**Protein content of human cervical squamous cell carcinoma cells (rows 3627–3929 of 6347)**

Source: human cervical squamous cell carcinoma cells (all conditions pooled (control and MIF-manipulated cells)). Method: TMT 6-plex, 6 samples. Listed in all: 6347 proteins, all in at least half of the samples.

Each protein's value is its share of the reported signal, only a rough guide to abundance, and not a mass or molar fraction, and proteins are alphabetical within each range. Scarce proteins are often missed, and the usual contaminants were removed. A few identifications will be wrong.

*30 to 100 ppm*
AAK1 (AP2-associated protein kinase 1); AASS (Alpha-aminoadipic semialdehyde synthase, mitochondrial); ABCB6 (ATP-binding cassette sub-family B member 6); ABHD12 (Lysophosphatidylserine lipase ABHD12); ABLIM1; ACADS (Short-chain specific acyl-CoA dehydrogenase, mitochondrial); ACTR8 (Actin-related protein 8); ADAM15 (Disintegrin and metalloproteinase domain-containing protein 15); ADAM17 (Disintegrin and metalloproteinase domain-containing protein 17); AIDA (Axin interactor, dorsalization-associated protein); AKAP8 (A-kinase anchor protein 8); AKR1B10 (Aldo-keto reductase family 1 member B10); AL136295.15; ANKS1A; ANTXR1 (Anthrax toxin receptor 1); AP4E1 (AP-4 complex subunit epsilon-1); ARAF; ARF6 (ADP-ribosylation factor 6); ARFGEF3 (Brefeldin A-inhibited guanine nucleotide-exchange protein 3); ASCC2 (Activating signal cointegrator 1 complex subunit 2); ATE1 (Arginyl-tRNA--protein transferase 1); ATP5ME (ATP synthase F(0) complex subunit e, mitochondrial); ATP5MF-PTCD1; BCL2L13 (Bcl-2-like protein 13); BPNT2 (Golgi-resident adenosine 3',5'-bisphosphate 3'-phosphatase); BTD (Biotinidase); CAAP1 (Caspase activity and apoptosis inhibitor 1).
CALCOCO2 (Calcium-binding and coiled-coil domain-containing protein 2); CASP3 (Caspase-3); CAVIN3 (Caveolae-associated protein 3); CBFB (Core-binding factor subunit beta); CC2D1B (Coiled-coil and C2 domain-containing protein 1B); CCDC12; CCDC90B (Coiled-coil domain-containing protein 90B, mitochondrial); CCDC97 (Coiled-coil domain-containing protein 97); CCNB2 (G2/mitotic-specific cyclin-B2); CDKN1B; CDKN2AIPNL (CDKN2AIP N-terminal-like protein); CEBPZOS (Protein CEBPZOS); CEP85 (Centrosomal protein of 85 kDa); CHD1L (Chromodomain-helicase-DNA-binding protein 1-like); CHRAC1 (Chromatin accessibility complex protein 1); CIRBP (Cold-inducible RNA-binding protein); CKMT1A (Creatine kinase U-type, mitochondrial); CLGN (Calmegin); CNOT8 (CCR4-NOT transcription complex subunit 8); COL6A1 (Collagen alpha-1(VI) chain); COMMD10 (COMM domain-containing protein 10); COPS7B (COP9 signalosome complex subunit 7b); COX19 (Cytochrome c oxidase assembly protein COX19); COX20 (Cytochrome c oxidase assembly protein COX20, mitochondrial); CROT (Peroxisomal carnitine O-octanoyltransferase); CSNK1G1; CTNNAL1 (Alpha-catulin).
CTSL (Procathepsin L); CTTNBP2NL (CTTNBP2 N-terminal-like protein); CUX1 (Homeobox protein cut-like 1); CYBRD1 (Plasma membrane ascorbate-dependent reductase CYBRD1); DDX50 (ATP-dependent RNA helicase DDX50); DDX51 (ATP-dependent RNA helicase DDX51); DHX34 (Probable ATP-dependent RNA helicase DHX34); DNAJB12; DOHH (Deoxyhypusine hydroxylase); DPP8 (Dipeptidyl peptidase 8); DUSP12 (Dual specificity protein phosphatase 12); DVL2 (Segment polarity protein dishevelled homolog DVL-2); DYNLT1 (Dynein light chain Tctex-type 1); EDEM3 (ER degradation-enhancing alpha-mannosidase-like protein 3); EIF1AD (Probable RNA-binding protein EIF1AD); EIF4E2 (Eukaryotic translation initiation factor 4E type 2); EIPR1; ELP5 (Elongator complex protein 5); ENDOD1 (Endonuclease domain-containing 1 protein); EPB41L1 (Band 4.1-like protein 1); EPHX2 (Bifunctional epoxide hydrolase 2); EPN2 (Epsin-2); ERCC1 (DNA excision repair protein ERCC-1); ERI1 (3'-5' exoribonuclease 1); ESRP2 (Epithelial splicing regulatory protein 2); EXD2 (Exonuclease 3'-5' domain-containing protein 2); FAM111B (Serine protease FAM111B).
FAR1 (Fatty acyl-CoA reductase 1); FAS (Tumor necrosis factor receptor superfamily member 6); FASTKD1 (FAST kinase domain-containing protein 1, mitochondrial); FASTKD2 (FAST kinase domain-containing protein 2, mitochondrial); FKBP11 (Peptidyl-prolyl cis-trans isomerase FKBP11); FMR1 (Fragile X messenger ribonucleoprotein 1); GCSH (Glycine cleavage system H protein, mitochondrial); GDAP1 (Ganglioside-induced differentiation-associated protein 1); GGPS1 (Geranylgeranyl pyrophosphate synthase); GINS2 (DNA replication complex GINS protein PSF2); GLS (Glutaminase kidney isoform, mitochondrial); GNAQ (Guanine nucleotide-binding protein G(q) subunit alpha); GNPDA2 (Glucosamine-6-phosphate deaminase 2); GOLGA5 (Golgin subfamily A member 5); GON7 (EKC/KEOPS complex subunit GON7); GPAA1 (GPI-anchor transamidase component GPAA1); GPATCH11; GPR89A (Golgi pH regulator A); GRWD1 (Glutamate-rich WD repeat-containing protein 1); GSDME (Gasdermin-E); GSK3A (Glycogen synthase kinase-3 alpha); GSKIP (GSK3B-interacting protein); GTF2H2C (General transcription factor IIH subunit 2-like protein); GTPBP10 (GTP-binding protein 10); H2BC1 (Histone H2B type 1-A); HEATR5B (HEAT repeat-containing protein 5B); HEXD (Hexosaminidase D).
HIKESHI (Protein Hikeshi); HLA-A (HLA class I histocompatibility antigen, A alpha chain); HMOX1 (Heme oxygenase 1); HSBP1 (Heat shock factor-binding protein 1); HSPB8 (Heat shock protein beta-8); IBTK (Inhibitor of Bruton tyrosine kinase); IFT122 (Intraflagellar transport protein 122 homolog); IGBP1 (Immunoglobulin-binding protein 1); IMP4 (U3 small nucleolar ribonucleoprotein protein IMP4); INSR (Insulin receptor); ITPA (Inosine triphosphate pyrophosphatase); JAK1 (Tyrosine-protein kinase JAK1); JMY (Junction-mediating and -regulatory protein); JPT2 (Jupiter microtubule associated homolog 2); KAT8 (Histone acetyltransferase KAT8); KBTBD6 (Kelch repeat and BTB domain-containing protein 6); KCNAB2 (Voltage-gated potassium channel subunit beta-2); KIAA2013 (Uncharacterized protein KIAA2013); KIF22 (Kinesin-like protein KIF22); KLC2 (Kinesin light chain 2); KTI12 (Protein KTI12 homolog); LENG8 (Leukocyte receptor cluster member 8); LEO1 (RNA polymerase-associated protein LEO1); LSM3 (U6 snRNA-associated Sm-like protein LSm3); LYRM4 (LYR motif-containing protein 4); MADD (MAP kinase-activating death domain protein); MAP1LC3B (Microtubule-associated protein 1 light chain 3 beta).
MAP3K4 (Mitogen-activated protein kinase kinase kinase 4); MAP4K4 (Mitogen-activated protein kinase kinase kinase kinase 4); MAPKAP1 (Target of rapamycin complex 2 subunit MAPKAP1); MAPT (Microtubule-associated protein tau); MARS2 (Methionine--tRNA ligase, mitochondrial); MAVS (Mitochondrial antiviral-signaling protein); MCUB (Calcium uniporter regulatory subunit MCUb, mitochondrial); MED13 (Mediator of RNA polymerase II transcription subunit 13); MED27 (Mediator of RNA polymerase II transcription subunit 27); MED4 (Mediator of RNA polymerase II transcription subunit 4); MGAT1 (Alpha-1,3-mannosyl-glycoprotein 2-beta-N-acetylglucosaminyltransferase); MICALL1 (MICAL-like protein 1); MISP (Mitotic interactor and substrate of PLK1); MMS22L (Protein MMS22-like); MRM3 (rRNA methyltransferase 3, mitochondrial); MRPL14 (Large ribosomal subunit protein uL14m); MRPL3; MRPL50 (Large ribosomal subunit protein mL50); MRPS10 (Small ribosomal subunit protein uS10m); MSLN (Mesothelin); MSRA (Mitochondrial peptide methionine sulfoxide reductase); NADSYN1 (Glutamine-dependent NAD(+) synthetase); NAGLU (Alpha-N-acetylglucosaminidase); NDC1 (Nucleoporin NDC1); NDUFB8 (NADH dehydrogenase [ubiquinone] 1 beta subcomplex subunit 8, mitochondrial); NDUFS7; NDUFS8 (NADH dehydrogenase [ubiquinone] iron-sulfur protein 8, mitochondrial).
NGDN (Neuroguidin); NOA1 (Nitric oxide-associated protein 1); NOL3 (Nucleolar protein 3); NOP9 (Nucleolar protein 9); NQO2 (Ribosyldihydronicotinamide dehydrogenase [quinone]); NR4A3 (Nuclear receptor subfamily 4 group A member 3); NSA2 (Ribosome biogenesis protein NSA2 homolog); NSMCE1 (Non-structural maintenance of chromosomes element 1 homolog); NSMCE2 (E3 SUMO-protein ligase NSE2); NSMCE4A (Non-structural maintenance of chromosomes element 4 homolog A); NSRP1 (Nuclear speckle splicing regulatory protein 1); NT5C3B (7-methylguanosine phosphate-specific 5'-nucleotidase); NT5DC2 (5'-nucleotidase domain-containing protein 2); NUBPL (Iron-sulfur cluster transfer protein NUBPL); NUDT1 (Oxidized purine nucleoside triphosphate hydrolase); NUDT16 (U8 snoRNA-decapping enzyme); NUDT19 (Acyl-coenzyme A diphosphatase NUDT19); NUDT2 (Bis(5'-nucleosyl)-tetraphosphatase [asymmetrical]); NXN (Nucleoredoxin); OCIAD1 (OCIA domain-containing protein 1); OGFOD3 (2-oxoglutarate and iron-dependent oxygenase domain-containing protein 3); ORC6 (Origin recognition complex subunit 6); OXR1 (Oxidation resistance protein 1); PAAF1 (Proteasomal ATPase-associated factor 1); PACS1 (Phosphofurin acidic cluster sorting protein 1); PALS2 (Protein PALS2); PARP9 (Protein mono-ADP-ribosyltransferase PARP9).
PARS2 (Probable proline--tRNA ligase, mitochondrial); PCBD2 (Pterin-4-alpha-carbinolamine dehydratase 2); PDAP1 (28 kDa heat- and acid-stable phosphoprotein); PDCD2 (Programmed cell death protein 2); PDIA4 (Protein disulfide-isomerase A4); PHAF1 (Phagosome assembly factor 1); PIGK (GPI-anchor transamidase); PIK3C3; PLIN4; PLSCR1 (Phospholipid scramblase 1); PPIP5K2; PPP1CC (Serine/threonine-protein phosphatase PP1-gamma catalytic subunit); PPP2R5C (Serine/threonine-protein phosphatase 2A 56 kDa regulatory subunit gamma isoform); PPT2 (Lysosomal thioesterase PPT2); PRCC (Proline-rich protein PRCC); PREB (Guanine nucleotide-exchange factor SEC12); PRKAR2B (cAMP-dependent protein kinase type II-beta regulatory subunit); PRMT9 (Protein arginine N-methyltransferase 9); PRUNE2 (Protein prune homolog 2); PSMG3 (Proteasome assembly chaperone 3); PTGR2 (Prostaglandin reductase 2); PXMP4 (Peroxisomal membrane protein 4); QTRT2 (Queuine tRNA-ribosyltransferase accessory subunit 2); RAB11FIP5; RAB23 (Ras-related protein Rab-23); RAB31 (Ras-related protein Rab-31); RABEP2 (Rab GTPase-binding effector protein 2).
RAF1 (RAF proto-oncogene serine/threonine-protein kinase); RAI1 (Retinoic acid-induced protein 1); RALB (Ras-related protein Ral-B); RANBP10; RAP1A (Ras-related protein Rap-1A); RB1CC1 (RB1-inducible coiled-coil protein 1); REL (Proto-oncogene c-Rel); REPIN1 (DNA-binding protein REPIN1); RER1 (Protein RER1); RING1 (E3 ubiquitin-protein ligase RING1); RIPK1 (Receptor-interacting serine/threonine-protein kinase 1); RMC1 (Regulator of MON1-CCZ1 complex); RMDN2 (Regulator of microtubule dynamics protein 2); RPAP2 (Putative RNA polymerase II subunit B1 CTD phosphatase RPAP2); RPF2 (Ribosome production factor 2 homolog); RPL26L1 (Ribosomal protein uL24-like); RPS7 (Small ribosomal subunit protein eS7); RRP7A (Ribosomal RNA-processing protein 7 homolog A); RSBN1L (Lysine-specific demethylase RSBN1L); RTTN (Rotatin); SAMD11; SCAI (Protein SCAI); SCAMP3 (Secretory carrier-associated membrane protein 3); SDHAF2 (Succinate dehydrogenase assembly factor 2, mitochondrial); SELENOO (Protein adenylyltransferase SelO, mitochondrial); SF3B4 (Splicing factor 3B subunit 4); SH3GLB2.
SHARPIN (Sharpin); SIGMAR1 (Sigma non-opioid intracellular receptor 1); SIL1; SMN1 (Survival motor neuron protein); SNAP29 (Synaptosomal-associated protein 29); SNIP1 (Smad nuclear-interacting protein 1); SNX12; SNX17 (Sorting nexin-17); SNX8 (Sorting nexin-8); SP1 (Transcription factor Sp1); SPECC1L; SPOUT1 (28S rRNA (uridine-N(3))-methyltransferase); SPTBN2 (Spectrin beta chain, non-erythrocytic 2); SSR1; ST7 (Suppressor of tumorigenicity 7 protein); SYPL1 (Synaptophysin-like protein 1); TAPT1 (Transmembrane anterior posterior transformation protein 1 homolog); TCF25 (Ribosome quality control complex subunit TCF25); THAP12 (52 kDa repressor of the inhibitor of the protein kinase); THNSL1 (Threonine synthase-like 1); TIA1 (Cytotoxic granule associated RNA binding protein TIA1); TIMM13 (Mitochondrial import inner membrane translocase subunit Tim13); TIMM23 (Mitochondrial import inner membrane translocase subunit Tim23); TIMMDC1 (Complex I assembly factor TIMMDC1, mitochondrial); TMEM106B (Transmembrane protein 106B); TMEM30A (Cell cycle control protein 50A); TMEM70 (Transmembrane protein 70, mitochondrial).
TOM1L1 (TOM1-like protein 1); TRAPPC12 (Trafficking protein particle complex subunit 12); TRAPPC6B (Trafficking protein particle complex subunit 6B); TRIM27 (Zinc finger protein RFP); TRMU (Mitochondrial tRNA-specific 2-thiouridylase 1); TTI2 (TELO2-interacting protein 2); TVP23C (Golgi apparatus membrane protein TVP23 homolog C); TYMS (Thymidylate synthase); UBAC1 (Ubiquitin-associated domain-containing protein 1); UBAP1 (Ubiquitin-associated protein 1); UBE2D1 (Ubiquitin-conjugating enzyme E2 D1); UBE2F (NEDD8-conjugating enzyme UBE2F); UBE2V2 (Ubiquitin-conjugating enzyme E2 variant 2); UBP1 (Upstream-binding protein 1); UBQLN2 (Ubiquilin-2); UBXN4 (UBX domain-containing protein 4); UNK (RING finger protein unkempt homolog); VAMP8 (Vesicle-associated membrane protein 8); WARS2 (Tryptophan--tRNA ligase, mitochondrial); WASF2 (Actin-binding protein WASF2); WDFY1 (WD repeat and FYVE domain-containing protein 1); WDR13 (WD repeat-containing protein 13); WDR45B (WD repeat domain phosphoinositide-interacting protein 3); WIPI2 (WD repeat domain phosphoinositide-interacting protein 2); XRCC4 (DNA repair protein XRCC4); YIF1B (Protein YIF1B); YTHDF2 (YTH domain-containing family protein 2).
ZCCHC17; ZCCHC3 (Zinc finger CCHC domain-containing protein 3); ZCCHC8 (Zinc finger CCHC domain-containing protein 8); ZNF131 (Zinc finger protein 131); ZNF574; ZNF787 (Zinc finger protein 787).